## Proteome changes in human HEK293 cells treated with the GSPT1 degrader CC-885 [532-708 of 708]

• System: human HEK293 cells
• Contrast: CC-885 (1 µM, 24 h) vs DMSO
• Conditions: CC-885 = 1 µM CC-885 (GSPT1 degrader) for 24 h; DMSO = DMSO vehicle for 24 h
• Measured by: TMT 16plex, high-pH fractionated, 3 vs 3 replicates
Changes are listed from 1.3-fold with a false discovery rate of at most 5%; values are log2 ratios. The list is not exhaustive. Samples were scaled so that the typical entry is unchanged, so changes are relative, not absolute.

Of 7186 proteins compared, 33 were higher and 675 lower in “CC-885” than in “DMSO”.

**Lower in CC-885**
gene	description	log2_ratio	replicates_agreeing
GNG5	Guanine nucleotide-binding protein G(I)/G(S)/G(O) subunit gamma-5	-0.5	3/3
SPC25	Kinetochore protein Spc25	-0.5	3/3
BRCA1	Breast cancer type 1 susceptibility protein	-0.5	3/3
RADX	RPA-related protein RADX	-0.5	3/3
HMMR	Hyaluronan mediated motility receptor	-0.5	3/3
TWSG1	Twisted gastrulation protein homolog 1	-0.5	3/3
LRPAP1	Alpha-2-macroglobulin receptor-associated protein	-0.5	3/3
KIF20A	Kinesin-like protein KIF20A	-0.5	3/3
FZD2	Frizzled-2	-0.5	3/3
TAF1B	TATA box-binding protein-associated factor RNA polymerase I subunit B	-0.5	3/3
UCK2	Uridine-cytidine kinase 2	-0.5	3/3
DLGAP5	Disks large-associated protein 5	-0.5	3/3
IPO8	Importin-8	-0.5	3/3
FBXO22	F-box only protein 22	-0.5	3/3
TRIM24	Transcription intermediary factor 1-alpha	-0.5	3/3
NARF	Nuclear prelamin A recognition factor	-0.5	3/3
RB1	Retinoblastoma-associated protein	-0.5	3/3
NCOA1	Nuclear receptor coactivator 1	-0.5	3/3
USP11	Ubiquitin carboxyl-terminal hydrolase 11	-0.5	3/3
HOXB4	Homeobox protein Hox-B4	-0.5	3/3
CDR2L	Cerebellar degeneration-related protein 2-like	-0.5	3/3
INCENP	Inner centromere protein	-0.5	3/3
ANKMY2	Ankyrin repeat and MYND domain-containing protein 2	-0.5	3/3
SQLE	Squalene monooxygenase	-0.5	3/3
OS9	Protein OS-9	-0.5	3/3
CENPK	Centromere protein K	-0.5	3/3
BBS7	BBSome complex member BBS7	-0.5	3/3
MED27	Mediator of RNA polymerase II transcription subunit 27	-0.5	3/3
LGALS3BP	Galectin-3-binding protein	-0.5	3/3
DSC2	Desmocollin-2	-0.5	3/3
SESTD1	SEC14 domain and spectrin repeat-containing protein 1	-0.5	3/3
TRIP11	Thyroid receptor-interacting protein 11	-0.5	3/3
PMM1	Phosphomannomutase 1	-0.5	3/3
MTFR1L	Mitochondrial fission regulator 1-like	-0.5	3/3
LONRF2	LON peptidase N-terminal domain and RING finger protein 2	-0.5	3/3
TGIF1	Homeobox protein TGIF1	-0.5	3/3
SERINC1	Serine incorporator 1	-0.5	3/3
PEX11A	Peroxisomal membrane protein 11A	-0.5	3/3
PHF23	PHD finger protein 23	-0.5	3/3
KNL1	Outer kinetochore KNL1 complex subunit KNL1	-0.5	3/3
LIMD2	LIM domain-containing protein 2	-0.5	3/3
DHFR	Dihydrofolate reductase	-0.5	3/3
HIGD2A	HIG1 domain family member 2A, mitochondrial	-0.5	3/3
EFNA5	Ephrin-A5	-0.5	3/3
JPT1	Jupiter microtubule associated homolog 1	-0.5	3/3
GDAP2	Ganglioside-induced differentiation-associated protein 2	-0.5	3/3
CDK1	Cyclin-dependent kinase 1	-0.5	3/3
STXBP4	Syntaxin-binding protein 4	-0.5	3/3
SMAD3	Mothers against decapentaplegic homolog 3	-0.5	3/3
ADGRG6	Adhesion G-protein coupled receptor G6	-0.5	3/3
ITGAV	Integrin alpha-V	-0.5	3/3
MSL3	MSL complex subunit 3	-0.4	3/3
ULBP3	UL16-binding protein 3	-0.4	3/3
ATRN	Attractin	-0.4	3/3
EDEM3	ER degradation-enhancing alpha-mannosidase-like protein 3	-0.4	3/3
ZNF385A	Zinc finger protein 385A	-0.4	3/3
NTPCR	Cancer-related nucleoside-triphosphatase	-0.4	3/3
POLR2G	DNA-directed RNA polymerase II subunit RPB7	-0.4	3/3
LATS1	Serine/threonine-protein kinase LATS1	-0.4	3/3
RNASEH1	Ribonuclease H1	-0.4	3/3
ICE2	Little elongation complex subunit 2	-0.4	3/3
C19orf53	Leydig cell tumor 10 kDa protein homolog	-0.4	3/3
IRF2BP2	Interferon regulatory factor 2-binding protein 2	-0.4	3/3
WIZ	Protein Wiz	-0.4	3/3
FRMD6	FERM domain-containing protein 6	-0.4	3/3
SENP6	Sentrin-specific protease 6	-0.4	3/3
TCF25	Ribosome quality control complex subunit TCF25	-0.4	3/3
COL4A2	Collagen alpha-2(IV) chain	-0.4	3/3
CKAP2L	Cytoskeleton-associated protein 2-like	-0.4	3/3
COX6B1	Cytochrome c oxidase subunit 6B1	-0.4	3/3
TMEM263	Transmembrane protein 263	-0.4	3/3
SKA3	Spindle and kinetochore-associated protein 3	-0.4	3/3
NR2F2/NR2F1	COUP transcription factor 2	-0.4	3/3
TTK	Dual specificity protein kinase TTK	-0.4	3/3
RPP25L	Ribonuclease P protein subunit p25-like protein	-0.4	3/3
LCA5	Lebercilin	-0.4	3/3
C18orf32	UPF0729 protein C18orf32	-0.4	3/3
BBS2	BBSome complex member BBS2	-0.4	3/3
EDF1	Endothelial differentiation-related factor 1	-0.4	3/3
ZNF460	Zinc finger protein 460	-0.4	3/3
DNASE2	Deoxyribonuclease-2-alpha	-0.4	3/3
HJURP	Holliday junction recognition protein	-0.4	3/3
RAD51C	DNA repair protein RAD51 homolog 3	-0.4	3/3
UBR2	E3 ubiquitin-protein ligase UBR2	-0.4	3/3
MOB1B/MOB1A	MOB kinase activator 1B	-0.4	3/3
WASHC3	WASH complex subunit 3	-0.4	3/3
STOM	Stomatin	-0.4	3/3
ISCU	Iron-sulfur cluster assembly enzyme ISCU	-0.4	3/3
AKAP11	A-kinase anchor protein 11	-0.4	3/3
DLG5	Disks large homolog 5	-0.4	3/3
DDX56	Probable ATP-dependent RNA helicase DDX56	-0.4	3/3
NCBP2AS2	Protein NCBP2AS2	-0.4	3/3
EEF2	Elongation factor 2	-0.4	3/3
ATP6V0C	V-type proton ATPase 16 kDa proteolipid subunit c	-0.4	3/3
PCM1	Pericentriolar material 1 protein	-0.4	3/3
BORCS7	BLOC-1-related complex subunit 7	-0.4	3/3
C1orf198	Uncharacterized protein C1orf198	-0.4	3/3
ALKBH6	Probable RNA/DNA demethylase ALKBH6	-0.4	3/3
SELENOS	Selenoprotein S	-0.4	3/3
DNAJB6	DnaJ homolog subfamily B member 6	-0.4	3/3
MNAT1	CDK-activating kinase assembly factor MAT1	-0.4	3/3
AFF4	AF4/FMR2 family member 4	-0.4	3/3
CDH11	Cadherin-11	-0.4	3/3
DCAF8	DDB1- and CUL4-associated factor 8	-0.4	3/3
SALL2	Sal-like protein 2	-0.4	3/3
TMOD1	Tropomodulin-1	-0.4	3/3
RRM2	Ribonucleoside-diphosphate reductase subunit M2	-0.4	3/3
HMCES	Abasic site processing protein HMCES	-0.4	3/3
CDK2AP1/CDK2AP2	Cyclin-dependent kinase 2-associated protein 1	-0.4	3/3
YME1L1	ATP-dependent zinc metalloprotease YME1L1	-0.4	3/3
RSPRY1	RING finger and SPRY domain-containing protein 1	-0.4	3/3
OMA1	Metalloendopeptidase OMA1, mitochondrial	-0.4	3/3
NSD1	Histone-lysine N-methyltransferase, H3 lysine-36 specific	-0.4	3/3
TENT2	Poly(A) RNA polymerase GLD2	-0.4	3/3
GTF2B	Transcription initiation factor IIB	-0.4	3/3
ADCY3	Adenylate cyclase type 3	-0.4	3/3
GATAD2B	Transcriptional repressor p66-beta	-0.4	3/3
DERPC	Decreased expression in renal and prostate cancer protein	-0.4	3/3
MTFR1	Mitochondrial fission regulator 1	-0.4	3/3
FEM1B	Protein fem-1 homolog B	-0.4	3/3
SRP14	Signal recognition particle 14 kDa protein	-0.4	3/3
MLLT3	Protein AF-9	-0.4	3/3
ACBD6	Acyl-CoA-binding domain-containing protein 6	-0.4	3/3
FOXO3	Forkhead box protein O3	-0.4	3/3
WDR87	WD repeat-containing protein 87	-0.4	3/3
DHPS	Deoxyhypusine synthase	-0.4	3/3
DHX8	ATP-dependent RNA helicase DHX8	-0.4	3/3
JMJD1C	Probable JmjC domain-containing histone demethylation protein 2C	-0.4	3/3
HMG20B	SWI/SNF-related matrix-associated actin-dependent regulator of chromatin subfamily E member 1-related	-0.4	3/3
BCORL1	BCL-6 corepressor-like protein 1	-0.4	3/3
NDE1	Nuclear distribution protein nudE homolog 1	-0.4	3/3
THAP11	THAP domain-containing protein 11	-0.4	3/3
KLHL22	Kelch-like protein 22	-0.4	3/3
SLC6A15	Sodium-dependent neutral amino acid transporter B(0)AT2	-0.4	3/3
RXRB	Retinoic acid receptor RXR-beta	-0.4	3/3
LONP2	Lon protease homolog 2, peroxisomal	-0.4	3/3
MTA3	Metastasis-associated protein MTA3	-0.4	3/3
CIAO1	Probable cytosolic iron-sulfur protein assembly protein CIAO1	-0.4	3/3
ECD	Protein ecdysoneless homolog	-0.4	3/3
GRB2	Growth factor receptor-bound protein 2	-0.4	3/3
INTS14	Integrator complex subunit 14	-0.4	3/3
APOBEC3C	DNA dC->dU-editing enzyme APOBEC-3C	-0.4	3/3
DONSON	Protein downstream neighbor of Son	-0.4	3/3
GOLPH3L	Golgi phosphoprotein 3-like	-0.4	3/3
RANGAP1	Ran GTPase-activating protein 1	-0.4	3/3
ADAM17	Disintegrin and metalloproteinase domain-containing protein 17	-0.4	3/3
AKT2	RAC-beta serine/threonine-protein kinase	-0.4	3/3
BCAM	Basal cell adhesion molecule	-0.4	3/3
MOXD1	DBH-like monooxygenase protein 1	-0.4	3/3
C5orf24	UPF0461 protein C5orf24	-0.4	3/3
FOXRED2	FAD-dependent oxidoreductase domain-containing protein 2	-0.4	3/3
FIRRM	FIGNL1-interacting regulator of recombination and mitosis	-0.4	3/3
HMGCS1	Hydroxymethylglutaryl-CoA synthase, cytoplasmic	-0.4	3/3
EPHA4	Ephrin type-A receptor 4	-0.4	3/3
UBR3	E3 ubiquitin-protein ligase UBR3	-0.4	3/3
ECE1	Endothelin-converting enzyme 1	-0.4	3/3
SCAPER	S phase cyclin A-associated protein in the endoplasmic reticulum	-0.4	3/3
REEP1	Receptor expression-enhancing protein 1	-0.4	3/3
CREG1	Protein CREG1	-0.4	3/3
CHAF1A	Chromatin assembly factor 1 subunit A	-0.4	3/3
SNAP29	Synaptosomal-associated protein 29	-0.4	3/3
HERC5	E3 ISG15--protein ligase HERC5	-0.4	3/3
MKI67	Proliferation marker protein Ki-67	-0.4	3/3
ZNF146	Zinc finger protein OZF	-0.4	3/3
MLLT1	Protein ENL	-0.4	3/3
BUD23	18S rRNA (guanine-N(7))-methyltransferase	-0.4	3/3
ZBTB1	Zinc finger and BTB domain-containing protein 1	-0.4	3/3
CD81	CD81 antigen	-0.4	3/3
FBXO3	F-box only protein 3	-0.4	3/3
ZMAT2	Zinc finger matrin-type protein 2	-0.4	3/3
UBXN2A	UBX domain-containing protein 2A	-0.4	3/3
RBM5	RNA-binding protein 5	-0.4	3/3
RBBP4	Histone-binding protein RBBP4	-0.4	3/3
CTNNA1	Catenin alpha-1	-0.4	3/3
NUP188	Nucleoporin NUP188	-0.4	3/3
TTC9C	Tetratricopeptide repeat protein 9C	-0.4	3/3
CCZ1B/CCZ1	Vacuolar fusion protein CCZ1 homolog B	-0.4	3/3